## Os06g0256500 Glucose-6-phosphate isomerase, cytosolic B in Oryza sativa

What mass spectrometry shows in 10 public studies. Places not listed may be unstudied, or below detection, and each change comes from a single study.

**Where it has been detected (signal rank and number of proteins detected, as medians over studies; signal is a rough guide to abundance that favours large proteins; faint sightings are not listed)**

  anther	rank 110 of 1700 (1 study)
  leaf	rank 490 of 6200 (7 studies, 150 to 4200)
  leaf (Oryza sativa with Magnaporthe oryzae)	rank 440 of 2300 (1 study)
  seed	rank 810 of 6000 (1 study)
  seedling	rank 1500 of 4200 (1 study)
  shoot (Oryza sativa with Rhizoctonia solani)	rank 1900 of 4300 (1 study)
  shoot	rank 1900 of 4300 (1 study)